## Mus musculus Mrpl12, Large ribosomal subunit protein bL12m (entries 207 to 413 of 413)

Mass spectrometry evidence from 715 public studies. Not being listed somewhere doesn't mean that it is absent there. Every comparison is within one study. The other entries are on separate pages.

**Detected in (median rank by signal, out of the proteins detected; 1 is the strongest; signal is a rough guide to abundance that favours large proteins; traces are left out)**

oocytes — no. 1400 of 2800 (4 studies, 350 to 1600)
retina — no. 1800 of 4500 (6 studies, 1000 to 2000)
muscle stem cells — no. 2000 of 5900 (2 studies, 1600 to 2400)
Pfa1 embryonic fibroblasts — no. 1200 of 1900 (1 study)
granulosa cells — no. 1500 of 3200 (1 study)
bone marrow monocytes — no. 1700 of 4100 (1 study)
Th2 cells — no. 2300 of 7200 (2 studies, 1900 to 2700)
spinal cord neural stem cells — no. 2000 of 5400 (1 study)
somites — no. 2400 of 7500 (1 study)
small intestine epithelium — no. 1800 of 4200 (2 studies, 420 to 3200)
C2C12 myoblasts — no. 1100 of 1700 (1 study)
Th17 cells — no. 1900 of 4600 (2 studies, 840 to 2900)
anterior presomitic mesoderm — no. 2400 of 7500 (1 study)
naive CD4+ T cells — no. 1600 of 3100 (1 study)
lymph node T cells — no. 2400 of 7000 (1 study)
posterior presomitic mesoderm — no. 2400 of 7400 (1 study)
urine — no. 1300 of 2000 (1 study)
diaphragm — no. 2200 of 6100 (1 study)
reticulocytes — no. 1500 of 2700 (1 study)
prefrontal cortex — no. 2200 of 5600 (4 studies, 1700 to 2700)
C2C12 cells — no. 2300 of 6100 (2 studies, 660 to 3900)
cortical cultures — no. 1500 of 2700 (2 studies, 650 to 2400)
MII oocytes — no. 2100 of 5200 (3 studies, 1400 to 2800)
lung — no. 2200 of 5700 (16 studies, middle half 1800 to 2700)
bone marrow neutrophils — no. 1800 of 3700 (2 studies, 1700 to 1900)
testis — no. 2200 of 5100 (8 studies, middle half 1800 to 2700)
spleen T cells — no. 1800 of 3300 (1 study)
motor cortex — no. 1400 of 2100 (1 study)
dorsal root ganglion — no. 2700 of 7900 (3 studies, 1000 to 3200)
gastric epithelial cells — no. 2000 of 4400 (1 study)
MEF cells — no. 2200 of 5100 (1 study)
tail tendon — no. 1500 of 2300 (1 study)
ear dermis — no. 1400 of 2000 (1 study)
cortical neurons (Mus musculus with West Nile virus) — no. 2200 of 4800 (1 study)
marginal zone B cells — no. 2200 of 4900 (1 study)
splenic marginal zone B cells — no. 2200 of 4900 (1 study)
neural retina — no. 2500 of 6200 (2 studies, 2200 to 2700)
oocytes and preimplantation embryos — no. 1600 of 2600 (1 study)
8-cell embryo — no. 2000 of 3900 (2 studies, 1300 to 2800)
skin — no. 1700 of 2700 (3 studies, 1600 to 1900)
alveolar type 2 cells — no. 2000 of 3700 (1 study)
lens — no. 1800 of 3100 (2 studies, 1800 to 1900)
immortalized macrophages — no. 2500 of 4900 (1 study)
J774A.1 cells — no. 2800 of 5900 (1 study)
alveolar macrophages — no. 2300 of 4000 (1 study)
AML cells — no. 2700 of 5600 (1 study)
forepaw — no. 2200 of 3500 (1 study)
B16 cells — no. 2800 of 5600 (1 study)
blood basophils — no. 2300 of 3700 (1 study)
pericytes — no. 2700 of 5000 (1 study)
calvaria — no. 2500 of 4600 (1 study)
late 2-cell embryo — no. 2700 of 5200 (2 studies, 2400 to 3100)
NSC-34 cells — no. 3000 of 6300 (1 study)
cancer-associated fibroblasts — no. 2800 of 5500 (1 study)
cortical cultures (Mus musculus with Human alphaherpesvirus 1) — no. 2400 of 4100 (1 study)
hippocampal CA pyramidal cell layer — no. 2400 of 3800 (1 study)
lung tumor — no. 2700 of 5000 (2 studies, 2300 to 3100)
LLC cells — no. 2900 of 5500 (1 study)
corpus callosum — no. 2800 of 5100 (2 studies, 2500 to 3100)
sperm — no. 2500 of 4200 (3 studies, 1300 to 3500)
colon (Mus musculus with Citrobacter rodentium) — no. 2700 of 4700 (1 study)
forebrain excitatory neurons — no. 2700 of 4700 (1 study)
mammary xenograft tumor (Homo sapiens with Mus musculus) — no. 3600 of 8100 (1 study)
lung fibroblasts — no. 3400 of 7100 (1 study)
thalamus — no. 3800 of 8800 (1 study)
T-cell blasts — no. 2600 of 4100 (1 study)
N9 microglia — no. 3300 of 6300 (1 study)
neocortex — no. 3000 of 5100 (1 study)
late 1-cell embryo — no. 3100 of 5200 (2 studies, 3000 to 3300)
cortical GFP-negative cells — no. 3000 of 4700 (1 study)
visceral adipose tissue — no. 3500 of 6300 (2 studies, 2500 to 4600)
kidney glomerulus — no. 4400 of 8800 (1 study)
spinal cord macrophages — no. 4700 of 8400 (1 study)
subcutaneous adipose tissue — no. 4800 of 8700 (1 study)
sciatic nerve — no. 4200 of 6400 (3 studies, 2200 to 4300)
forebrain — no. 4900 of 7600 (1 study)

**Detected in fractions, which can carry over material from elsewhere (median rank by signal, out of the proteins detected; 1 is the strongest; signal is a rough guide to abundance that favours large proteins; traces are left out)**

mesothelial cells, membranes — no. 160 of 6000 (1 study)
embryonic stem cells, nucleus — no. 280 of 6700 (1 study)
small intestinal epithelial cells, membranes — no. 300 of 6400 (1 study)
primary hepatocytes, culture medium — no. 240 of 2900 (1 study)
neocortex, 80S ribosomes — no. 250 of 2200 (1 study)
neocortex, polysomes — no. 240 of 2000 (1 study)
stem cells, chromatin — no. 370 of 4300 (1 study)
iKras PDAC cells, OOPS organic phase — no. 300 of 2600 (1 study)
heart, mitochondria — no. 220 of 1200 (8 studies, middle half 190 to 270)
kidney, mitochondria — no. 250 of 1600 (1 study)
cortical neuron soma, soma — no. 500 of 5800 (1 study)
RAW264.7 cells, extracellular vesicles — no. 210 of 930 (1 study)
skeletal muscle, mitochondria — no. 220 of 1000 (1 study)
Engelbreth-Holm-Swarm sarcoma, extracellular matrix — no. 290 of 1600 (1 study)
hippocampus, synaptosomes — no. 420 of 3000 (3 studies, 310 to 740)
hepatic stellate cells, membranes — no. 490 of 3900 (1 study)
Neuro-2a cells, soluble fraction — no. 290 of 1300 (1 study)
brown adipose tissue, mitochondria — no. 260 of 1100 (6 studies, 140 to 620)
liver, mitochondria — no. 370 of 2000 (5 studies, 310 to 650)
heart, membranes — no. 440 of 2700 (1 study)
cortical neuron neurites, neurites — no. 580 of 4500 (1 study)
primary hepatocytes, insoluble fraction — no. 440 of 2200 (1 study)
brain, mitochondria — no. 570 of 2700 (2 studies, 470 to 670)
inferior colliculus, synaptosome-enriched P2 fraction — no. 760 of 4700 (1 study)
GT1-7 cells, mitochondria — no. 650 of 3400 (1 study)
brown adipocytes, mitochondria — no. 640 of 3200 (1 study)
bone marrow, membranes — no. 1000 of 8500 (1 study)
embryonic stem cells, nuclear extract — no. 690 of 3200 (2 studies, 610 to 760)
kidney, nuclear extract — no. 1100 of 7200 (1 study)
liver, membranes — no. 980 of 3500 (1 study)
liver, nuclear extract — no. 1400 of 6500 (1 study)
GT1-7 cells, light organelle pellet — no. 1000 of 3500 (1 study)
brain, synaptoneurosomes — no. 1200 of 4300 (1 study)
liver, cytoplasm — no. 1800 of 6600 (1 study)

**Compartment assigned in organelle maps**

mitochondrion — cortical neurons, primary neurons, liver, E14TG2a cells

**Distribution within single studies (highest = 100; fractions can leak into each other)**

brown adipose tissue mitochondria 100, heart mitochondria 81, kidney mitochondria 64, liver mitochondria 43
right ventricle 100, left ventricle 70, left atrium 43, right atrium 22
kidney 100, lung 62, thymus 59, spleen 36
BV-2 cells 100, cultured microglia 27, microglia 13
kidney 100, liver 97, brain 50
kidney 100, heart 74, liver 64, large intestine 36, down to spleen 3
dorsal root ganglion 100, dorsal spinal cord 99, sciatic nerve 42, paw skin 35
fractions of 4T1 cells: motile vesicles 100, blebbisomes 89, 2800 g pellet 54, large extracellular vesicles 7, down to small extracellular vesicles 1

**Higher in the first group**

primary B cells from mouse lymph nodes; activated vs naive: 3-fold (n=3)
CD19+ B cells sorted from lymph nodes of adult C57BL/6 mice; LPS and IL-4 (24 h) vs naive: 1.6-fold (n=3)
B cells purified from lymph nodes of adult C57BL/6 mice; anti-CD40 + IL-4 (40 h) vs naive: 2.6-fold (n=3)
B cells purified from lymph nodes of adult C57BL/6 mice; anti-IgM (40 h) vs naive: 2.4-fold (n=3)
B cells purified from lymph nodes of adult C57BL/6 mice; anti-IgM + anti-CD40 (40 h) vs naive: 2.7-fold (n=3)
B cells purified from lymph nodes of adult C57BL/6 mice; anti-IgM + anti-CD40 + IL-4 (40 h) vs naive: 2.9-fold (n=3)
B cells purified from lymph nodes of adult C57BL/6 mice; anti-IgM + IL-4 (40 h) vs naive: 2.8-fold (n=3)
biceps femoris muscle of young mice; voluntary wheel running vs sedentary, male mice at ZT4: 1.6-fold (n=3)
blastocysts from C57BL/6J female x PWK/PhJ male mice, cultured in vitro from 8-cell embryos vs full-grown oocytes of C57BL/6J female mice; blastocyst vs full-grown oocyte: 2.9-fold (n=2)
mouse embryonic fibroblasts and early iPSC colonies during reprogramming with Yamanaka factors; CYLD-deficient vs wild-type, day 3 of reprogramming: 2.4-fold (n=3)
mouse embryonic fibroblasts and early iPSC colonies during reprogramming with Yamanaka factors; CYLD-deficient vs wild-type, day 4 of reprogramming: 2.6-fold (n=3)
mouse embryonic fibroblasts and early iPSC colonies during reprogramming with Yamanaka factors; day 3 vs day 0 of reprogramming, CYLD-deficient: 2.9-fold (n=3)
gastrocnemius muscle of young mice; voluntary wheel running vs sedentary, male mice at ZT4: 1.6-fold (n=3)
gastrocnemius muscle of adult male mice; COX10 knockout vs wild type: 4.9-fold (n=3)
ultrapure mitochondria isolated from hearts of 17-week-old mice; Ssbp1 knockout vs control: 1.6-fold (n=5)
Percoll-purified mitochondria from hearts of mice; Mterf4 knockout vs control: 1.6-fold (n=4)
Percoll-purified mitochondria from hearts of mice; Lrpprc knockout vs control: 1.8-fold (n=3)
Percoll-purified mitochondria from hearts of mice; Lrpprc knockout vs control at 7 weeks of age: 1.6-fold (n=4)
mouse HL-1 cardiomyocyte cells; hypoxia (10% O2) 48 h vs normoxia: 1.7-fold (n=3)
immortalized mouse macrophages (wild type); LPS (6 h) vs untreated: 1.9-fold (n=3)
immortalized mouse macrophages (wild type); LPS (24 h) vs untreated: 2-fold (n=3)
immortalized mouse macrophages with CRISPR MARCKS knockout; LPS (6 h) vs untreated, in MARCKS knockout cells: 1.7-fold (n=3)
intestinal epithelial cells isolated from the colon of mice; wild-type Citrobacter rodentium infection vs uninfected: 1.4-fold (n=2)
kidney of C57BL/6J mice; 4 weeks vs 1 week of age: 1.7-fold (n=10)
mitochondria isolated from liver of adult C3H/HeJ mice; DEN-induced tumor vs saline-treated liver: 1.8-fold (n=8)
liver of male C57BL/6 mice; NPLC0393 vs no NPLC0393, both with CCl4: 1.5-fold (n=3)
liver of mice; liver-specific Lonp1 knockout vs wild type: 1.7-fold (n=3)
oocyte-like cells (mini-oocytes) induced in culture from mouse embryonic stem cells vs fully grown oocytes collected from ovaries of mice; 8F mini-oocytes (day 21) vs in vivo fully grown oocytes: 1.7-fold (n=3)
purified monocytic myeloid-derived suppressor cells differentiated ex vivo from bone marrow of C57BL/6 mice vs ex vivo differentiated bone marrow-derived myeloid cells of C57BL/6 mice cultured in B16F0-MCSF conditioned medium; monocytic MDSC vs TAM: 2.7-fold (n=3)
naive CD4+ T cells purified from spleens of mice; 24 h activation with anti-CD3/CD28 vs resting, young mice: 1.9-fold (n=3)
YFP-high sorted Purkinje neurons of mice; Mfn2 knockout vs control, at 8 weeks: 2-fold (n=3)
subcutaneous white adipose tissue of male C57BL/6J mice; cold (5 °C) vs thermoneutral (30 °C), 3 weeks: 3.9-fold (n=5)
white adipose tissue of mice; 5% protein vs 20% protein diet, both high-carbohydrate, wild type: 2.1-fold (n=4)

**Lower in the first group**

3T3-L1 adipocytes differentiated in culture; Lactobacillus reuteri lysate vs untreated, day 8 of differentiation: 2.5-fold (n=4)
splenic follicular B cells from mice, sorted and activated in culture with anti-IgM and IL-4 for 24 h; Myc knockout vs control: 4.3-fold (n=3)
B cells purified from lymph nodes of adult C57BL/6 mice; anti-CD40 (40 h) vs naive: 2.3-fold (n=3)
bone marrow-derived macrophages from mice; LPS (48 h) vs untreated, wild type: 1.7-fold (n=3)
naive CD4 T cells sorted from lymph nodes of mice; Cct8 knockout vs wild type, activated 24 h: quantified only in WT 24 h (n=3)
primary CD4+ T cells from mice transduced with a Foxk1 vector vs primary CD4+ T cells from mice transduced with an empty vector; FOXK1 overexpression vs empty vector, both activated with CD3/CD28 for 48 h: 2.7-fold (n=4)
in vitro activated cytotoxic T lymphocytes from mouse, maintained in IL-2; Usp30 knockout vs wild type, IL-2 maintained: 4.3-fold (n=4)
in vitro activated cytotoxic T lymphocytes from mouse, maintained in IL-2; Usp30 knockout vs wild type, both restimulated with anti-CD3 for 4.5 h: 3.9-fold (n=4)
in vitro activated cytotoxic T lymphocytes from mouse, maintained in IL-2; Usp30 knockout vs wild type, both restimulated with anti-CD3 for 4.5 h plus cycloheximide: 4.9-fold (n=4)
mouse E14 embryonic stem cells; mTOR inhibitor (48 h) vs untreated: 1.5-fold (n=3)
ribosome-associated proteins enriched by RAPIDASH from mouse E14 embryonic stem cells vs ribosome-containing sucrose cushion pellet from mouse E14 embryonic stem cells; RAPIDASH eluate vs sucrose cushion pellet: 1.7-fold (n=3)
heart of young mice; Oma1 knockout vs wild-type Oma1, both with cardiac Cox10 knockout: 1.9-fold (n=5)
Percoll-purified mitochondria from hearts of mice; Polrmt knockout vs control: 1.7-fold (n=9)
neutrophils differentiated from mouse Hoxb8 cells for 4 days vs mouse Hoxb8 cell-derived progenitors, before differentiation; day 4 neutrophils vs day 0 progenitors, control cells: 1.6-fold (n=3)
immortalized bone-marrow-derived macrophages from mice; Pam3CSK4 (100 ng/mL, 6 h) vs untreated: 1.6-fold (n=3)
immortalized bone-marrow-derived macrophages from mice; Pam3CSK4 priming then transfected lipid IVa vs untreated: 2.3-fold (n=3)
kidney of adult mice; unilateral ureteral obstruction vs sham operation: 4.4-fold (n=5)
liver of male C57BL/6 mice; CCl4 vs olive oil control: 1.4-fold (n=3)
liver of adult C57BL/6 mice; NRF1 knockout vs control: 2.1-fold (n=12)
ultrapure mitochondria isolated from liver of adult male C57BL/6N mice on a high-fat diet; IMT vs vehicle, both on a high-fat diet: 1.6-fold (n=3)
mouse NIH-3T3 fibroblasts; valinomycin vs vehicle: 2.5-fold (n=3)
mouse NIH-3T3 fibroblasts; valinomycin with oleic acid vs valinomycin alone: quantified only in Valinomycin (n=3)
oocytes isolated from mouse ovaries; postnatal day 15 vs day 10: 1.5-fold (n=6)
primary hepatocytes isolated from liver of adult male C57BL/6NTac mice and 2D-cultured vs liver of adult male C57BL/6NTac mice; 24 h 2D culture of primary hepatocytes vs whole liver: 1.7-fold (n=8)
sorted male germ cells from mouse testis; round spermatids vs late diplotene spermatocytes: 1.7-fold (n=3)
skeletal muscle of C57BL/6N mice; CAG-TFAM overexpression vs control: 2.2-fold (n=4)

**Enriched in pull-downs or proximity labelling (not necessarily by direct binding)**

APEX2 proximity-labelling streptavidin pull-downs from mouse C2C12 myoblasts; Twinkle-APEX2 vs empty vector: quantified only in Twinkle-APEX2 (n=3)
APEX2 proximity-labelling streptavidin pull-downs from mouse C2C12 myoblasts; Twinkle-K320E-APEX2 vs empty vector: quantified only in K320E-APEX2 (n=3)
affinity pull-downs from cultured mouse cells; TUBA4A pull-down vs GFP alone: 4.4-fold (n=8)
anti-KLF5 and control IgG immunoprecipitations from mouse E14 embryonic stem cells; KLF5 antibody pull-down vs IgG control: 3.9-fold (n=3)
anti-DBT immunoprecipitates from heart lysates of mice; DBT antibody IP vs IgG IP, wild-type mice: quantified only in DBT IP WT (n=3)
streptavidin pull-downs from mouse N2a cells stably expressing myc-APEX2-CCNF; APEX2-CCNF biotinylation with biotin-phenol vs without biotin-phenol: quantified only in with biotin-phenol (n=3)

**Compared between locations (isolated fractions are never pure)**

extracellular vesicles from mouse 4T1 breast cancer cells; MoVes vs small EVs: 580-fold higher (n=3)
extracellular vesicles from mouse 4T1 breast cancer cells; MoVes vs large EVs: 12-fold higher (n=3)
Mus musculus brain; MDVs vs parental mitochondria, PINK1 wild-type: 5-fold higher (n=3)
Mus musculus brain; MDVs vs parental mitochondria, PINK1 knockout: 5.6-fold higher (n=3)
Mus musculus brain; pericentric heterochromatin vs whole nuclei, brain: quantified only in brain nuclei (n=3)
Salmonella-infected cecal mucosa of adult C57BL/6 mice, laser-capture microdissected, day 3 after infection; FnBPA5-positive vs FnBPA5-negative regions: 4.9-fold lower (n=4)
Mus musculus; secretory progenitors and deep crypt secretory cells vs stem cells: 2-fold lower (n=3)
FACS-sorted cells from mouse embryonic stem cell-derived gastruloids; RFP-positive vs reporter-negative cells: 1.9-fold lower (n=3)
Mus musculus; kidney vs brain: 2-fold higher (n=2)
Mus musculus nuclear extract; kidney vs liver, ZT7: 2.7-fold higher (n=3)
heart tissue of mice; left atrium vs left ventricle: 1.6-fold lower (n=3)
Mus musculus mitochondria; liver vs heart: 1.7-fold lower (n=5)
Mus musculus; liver vs brain: 1.9-fold higher (n=2)
Mus musculus; lung vs kidney: 1.8-fold lower (n=3)
Mus musculus nuclear extract; lung vs liver, ZT10: 3-fold lower (n=3)
Mus musculus; pDC vs cDC2: 6.3-fold higher (n=4)
Mus musculus; preCFU-E vs preMegE, both wild type: 1.6-fold higher (n=3)
heart tissue of mice; right atrium vs right ventricle: 4.2-fold lower (n=3)
Mus musculus; epithelial cell-enriched fraction vs whole jejunum tissue: 2-fold higher (n=9)
soleus muscle of mice, dissected into parts; tendon vs central muscle: 5.5-fold lower (n=4)
soleus muscle of mice, dissected into parts; tendon vs muscle-tendon junction: 4.5-fold lower (n=4)

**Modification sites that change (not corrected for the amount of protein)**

S46 phosphorylation (Q9DB15): mouse 3T3-L1 adipocytes differentiated in culture; dexamethasone vs untreated, both insulin-stimulated: 2-fold higher (n=4)
S46 phosphorylation (Q9DB15): mouse 3T3-L1 adipocytes differentiated in culture; dexamethasone vs untreated, both unstimulated: 2-fold higher (n=4)